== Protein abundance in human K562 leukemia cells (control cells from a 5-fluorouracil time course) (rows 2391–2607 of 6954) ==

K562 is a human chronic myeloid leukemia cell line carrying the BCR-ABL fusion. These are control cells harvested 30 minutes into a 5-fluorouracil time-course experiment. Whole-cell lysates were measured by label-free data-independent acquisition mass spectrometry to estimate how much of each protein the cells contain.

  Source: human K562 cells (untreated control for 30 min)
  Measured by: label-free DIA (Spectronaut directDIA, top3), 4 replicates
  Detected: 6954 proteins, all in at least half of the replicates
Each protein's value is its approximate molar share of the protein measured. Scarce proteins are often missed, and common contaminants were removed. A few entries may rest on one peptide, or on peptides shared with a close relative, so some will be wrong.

Gene	Name	Abundance (ppm)
ATL3	Atlastin-3	46
RAD21	Double-strand-break repair protein rad21 homolog	46
PUM3	Pumilio homolog 3	46
NGDN	Neuroguidin	46
EDC3	Enhancer of mRNA-decapping protein 3	46
PDXDC1	Pyridoxal-dependent decarboxylase domain-containing protein 1	46
DDX56	Probable ATP-dependent RNA helicase DDX56	46
CUL5	Cullin-5	46
MRPL46	Large ribosomal subunit protein mL46	46
ANXA4	Annexin A4	46
NUP50	Nuclear pore complex protein Nup50	46
PHIP	PH-interacting protein	46
PDHX	Pyruvate dehydrogenase protein X component, mitochondrial	46
GGA2	ADP-ribosylation factor-binding protein GGA2	46
AGTRAP	Type-1 angiotensin II receptor-associated protein	46
DNAJC3	DnaJ homolog subfamily C member 3	46
NDUFB7	NADH dehydrogenase [ubiquinone] 1 beta subcomplex subunit 7	46
SUPT6H	Transcription elongation factor SPT6	46
POLDIP3	Polymerase delta-interacting protein 3	46
NMT1	Glycylpeptide N-tetradecanoyltransferase 1	46
POLD2	DNA polymerase delta subunit 2	46
CIAO1	Probable cytosolic iron-sulfur protein assembly protein CIAO1	46
ELP1	Elongator complex protein 1	46
UFC1	Ubiquitin-fold modifier-conjugating enzyme 1	46
SPAG7	Sperm-associated antigen 7	46
PTER	N-acetyltaurine hydrolase	46
ABHD16A	Phosphatidylserine lipase ABHD16A	46
FASTKD3	FAST kinase domain-containing protein 3, mitochondrial	46
MRPS17	Small ribosomal subunit protein uS17m	45
LIN7C	Protein lin-7 homolog C	45
CPD	Carboxypeptidase D	45
GMPPB	Mannose-1-phosphate guanylyltransferase catalytic subunit beta	45
PPIP5K2	Inositol hexakisphosphate and diphosphoinositol-pentakisphosphate kinase 2	45
MIX23	Protein MIX23	45
UBE2Q1	Ubiquitin-conjugating enzyme E2 Q1	45
PAF1	RNA polymerase II-associated factor 1 homolog	45
DDX31	ATP-dependent DNA helicase DDX31	45
SPTLC1	Serine palmitoyltransferase 1	45
SCO1	Protein SCO1 homolog, mitochondrial	45
CAST	Calpastatin	45
ZNF598	E3 ubiquitin-protein ligase ZNF598	45
TOE1	Target of EGR1 protein 1	45
PEF1	Peflin	45
RALBP1	RalA-binding protein 1	45
GLUL	Glutamine synthetase	45
SEC24D	Protein transport protein Sec24D	45
LARP7	La-related protein 7	45
DNAJC17	DnaJ homolog subfamily C member 17	45
CYB5R1	NADH-cytochrome b5 reductase 1	45
INTS3	Integrator complex subunit 3	45
GNAS	Guanine nucleotide-binding protein G(s) subunit alpha isoforms short	45
SCYL2	SCY1-like protein 2	45
RCOR1	REST corepressor 1	45
BCAS2	Pre-mRNA-splicing factor SPF27	45
ORC3	Origin recognition complex subunit 3	45
QDPR	Dihydropteridine reductase	45
DCTD	Deoxycytidylate deaminase	44
CDK5	Cyclin-dependent kinase 5	44
HS1BP3	HCLS1-binding protein 3	44
LEMD2	LEM domain-containing protein 2	44
TJP1	Tight junction protein 1	44
CCDC88A	Girdin	44
MRPL10	Large ribosomal subunit protein uL10m	44
MRPL13	Large ribosomal subunit protein uL13m	44
UBA5	Ubiquitin-like modifier-activating enzyme 5	44
HYPK	Huntingtin-interacting protein K	44
MBOAT7	Membrane-bound acylglycerophosphatidylinositol O-acyltransferase MBOAT7	44
ETHE1	Persulfide dioxygenase ETHE1, mitochondrial	44
GLG1	Golgi apparatus protein 1	44
SDCBP	Syntenin-1	44
TMUB1	Transmembrane and ubiquitin-like domain-containing protein 1	44
CCDC6	Coiled-coil domain-containing protein 6	44
EPS15L1	Epidermal growth factor receptor substrate 15-like 1	44
C2orf49	Ashwin	44
ARHGAP17	Rho GTPase-activating protein 17	44
MRPL18	Large ribosomal subunit protein uL18m	44
PIK3R5	Phosphoinositide 3-kinase regulatory subunit 5	43
ANAPC7	Anaphase-promoting complex subunit 7	43
IGBP1	Immunoglobulin-binding protein 1	43
SEPTIN8	Septin-8	43
UFL1	E3 UFM1-protein ligase 1	43
PRAME	Melanoma antigen preferentially expressed in tumors	43
CHAMP1	Chromosome alignment-maintaining phosphoprotein 1	43
HGS	Hepatocyte growth factor-regulated tyrosine kinase substrate	43
SHC1	SHC-transforming protein 1	43
TIMM29	Mitochondrial import inner membrane translocase subunit Tim29	43
SYAP1	Synapse-associated protein 1	43
IPO8	Importin-8	43
DNM3	Dynamin-3	43
COPS8	COP9 signalosome complex subunit 8	43
AKAP9	A-kinase anchor protein 9	43
COPS7B	COP9 signalosome complex subunit 7b	43
SRPK2	SRSF protein kinase 2	43
SPC24	Kinetochore protein Spc24	43
DERL1	Derlin-1	43
CISD1	CDGSH iron-sulfur domain-containing protein 1	43
YTHDF3	YTH domain-containing family protein 3	43
KEAP1	Kelch-like ECH-associated protein 1	43
MRPL1	Large ribosomal subunit protein uL1m	43
SHTN1	Shootin-1	43
TMEM258	Dolichyl-diphosphooligosaccharide--protein glycosyltransferase subunit TMEM258	43
SAR1A	Small COPII coat GTPase SAR1A	43
USP24	Ubiquitin carboxyl-terminal hydrolase 24	43
SCAF8	SR-related and CTD-associated factor 8	43
RPRD1B	Regulation of nuclear pre-mRNA domain-containing protein 1B	43
NENF	Neudesin	43
ORC4	Origin recognition complex subunit 4	43
DPH5	Diphthine methyl ester synthase	43
BAIAP2L1	BAR/IMD domain-containing adapter protein 2-like 1	43
WDR33	pre-mRNA 3' end processing protein WDR33	43
RTF1	RNA polymerase-associated protein RTF1 homolog	43
NEU1	Sialidase-1	43
VIRMA	Protein virilizer homolog	43
SCFD2	Sec1 family domain-containing protein 2	43
INCENP	Inner centromere protein	43
LYN	Tyrosine-protein kinase Lyn	43
COPS3	COP9 signalosome complex subunit 3	43
AKAP8L	A-kinase anchor protein 8-like	43
ATG3	Ubiquitin-like-conjugating enzyme ATG3	43
ARHGDIB	Rho GDP-dissociation inhibitor 2	43
PLCG1	1-phosphatidylinositol 4,5-bisphosphate phosphodiesterase gamma-1	43
UBR5	E3 ubiquitin-protein ligase UBR5	43
DTD1	D-aminoacyl-tRNA deacylase 1	43
NDRG1	Protein NDRG1	43
ALG5	Dolichyl-phosphate beta-glucosyltransferase	43
DCAF7	DDB1- and CUL4-associated factor 7	42
TRIP10	Cdc42-interacting protein 4	42
RAB13	Ras-related protein Rab-13	42
THUMPD3	tRNA (guanine(6)-N(2))-methyltransferase THUMP3	42
KPNA4	Importin subunit alpha-3	42
C8orf33	UPF0488 protein C8orf33	42
HAX1	HCLS1-associated protein X-1	42
NELFB	Negative elongation factor B	42
YY1	Transcriptional repressor protein YY1	42
DHX29	ATP-dependent RNA helicase DHX29	42
DLGAP5	Disks large-associated protein 5	42
GEMIN4	Gem-associated protein 4	42
HTATIP2	Protein HTATIP2	42
SNRNP27	U4/U6.U5 small nuclear ribonucleoprotein 27 kDa protein	42
BUD23	18S rRNA (guanine-N(7))-methyltransferase	42
STAU2	Double-stranded RNA-binding protein Staufen homolog 2	42
DHX38	Pre-mRNA-splicing factor ATP-dependent RNA helicase PRP16	42
MRPS10	Small ribosomal subunit protein uS10m	42
VPS11	Vacuolar protein sorting-associated protein 11 homolog	42
MYO18A	Unconventional myosin-XVIIIa	42
MT-ATP6	ATP synthase F(0) complex subunit a	42
NUDCD3	NudC domain-containing protein 3	42
NARS2	Asparaginyl-tRNA synthetase	42
PYGL	Glycogen phosphorylase, liver form	42
UQCC2	Ubiquinol-cytochrome c reductase complex assembly factor 2	42
MICOS13	MICOS complex subunit MIC13	42
APOOL	MICOS complex subunit MIC27	42
AGPAT1	1-acyl-sn-glycerol-3-phosphate acyltransferase alpha	42
ASF1B	Histone chaperone ASF1B	42
RPE	Ribulose-phosphate 3-epimerase	42
CENPE	Centromere-associated protein E	42
ERI1	3'-5' exoribonuclease 1	42
AATF	Protein AATF	42
POP1	Ribonucleases P/MRP protein subunit POP1	41
LTV1	Protein LTV1 homolog	41
TAOK3	Serine/threonine-protein kinase TAO3	41
MTPAP	Poly(A) RNA polymerase, mitochondrial	41
ADAM10	Disintegrin and metalloproteinase domain-containing protein 10	41
THOC7	THO complex subunit 7	41
UBE2A	Ubiquitin-conjugating enzyme E2 A	41
TRAF2	TNF receptor-associated factor 2	41
UBFD1	Ubiquitin domain-containing protein UBFD1	41
LARP4B	La-related protein 4B	41
TAOK1	Serine/threonine-protein kinase TAO1	41
GRWD1	Glutamate-rich WD repeat-containing protein 1	41
RPF1	Ribosome production factor 1	41
SPAG5	Sperm-associated antigen 5	41
SMNDC1	Survival of motor neuron-related-splicing factor 30	41
ZBTB8OS	Protein archease	41
SCARB2	Lysosome membrane protein 2	41
BCKDHA	2-oxoisovalerate dehydrogenase subunit alpha, mitochondrial	41
NUFIP2	FMR1-interacting protein NUFIP2	41
AKR1C3	Aldo-keto reductase family 1 member C3	41
FECH	Ferrochelatase, mitochondrial	41
NT5C2	Cytosolic purine 5'-nucleotidase	41
ACBD3	Golgi resident protein GCP60	41
LDAH	Lipid droplet-associated hydrolase	41
CTSL	Procathepsin L	41
SLC4A1AP	Kanadaptin	41
UBE4A	Ubiquitin conjugation factor E4 A	41
PCID2	PCI domain-containing protein 2	41
PIGU	GPI-anchor transamidase component PIGU	41
MRPL27	Large ribosomal subunit protein bL27m	41
EED	Polycomb protein EED	41
GAGE7/GAGE12F/GAGE12G/…	G antigen 7	41
GAGE2B/GAGE13/GAGE2A/…	G antigen 2B/2C	41
BPNT2	Golgi-resident adenosine 3',5'-bisphosphate 3'-phosphatase	41
NACC1	Nucleus accumbens-associated protein 1	41
THEM6	Protein THEM6	41
FBXO4	F-box only protein 4	41
PCTP	Phosphatidylcholine transfer protein	41
MYDGF	Myeloid-derived growth factor	41
MT-ND3	NADH-ubiquinone oxidoreductase chain 3	41
PUS7	Pseudouridylate synthase 7 homolog	41
CCDC50	Coiled-coil domain-containing protein 50	41
ZW10	Centromere/kinetochore protein zw10 homolog	41
SAMHD1	Deoxynucleoside triphosphate triphosphohydrolase SAMHD1	40
LAGE3	EKC/KEOPS complex subunit LAGE3	40
TTC4	Tetratricopeptide repeat protein 4	40
BMP2K	BMP-2-inducible protein kinase	40
ELOVL5	Very long chain fatty acid elongase 5	40
ACOX1	Peroxisomal acyl-coenzyme A oxidase 1	40
LACTB2	Endoribonuclease LACTB2	40
NVL	Nuclear valosin-containing protein-like	40
EMC4	ER membrane protein complex subunit 4	40
TRMT5	tRNA (guanine(37)-N(1))-methyltransferase	40
PPP4R1	Serine/threonine-protein phosphatase 4 regulatory subunit 1	40
BUB1	Mitotic checkpoint serine/threonine-protein kinase BUB1	40
NDUFA12	NADH dehydrogenase [ubiquinone] 1 alpha subcomplex subunit 12	40
CERT1	Ceramide transfer protein	40
MIA3	Transport and Golgi organization protein 1 homolog	40
CSK	Tyrosine-protein kinase CSK	40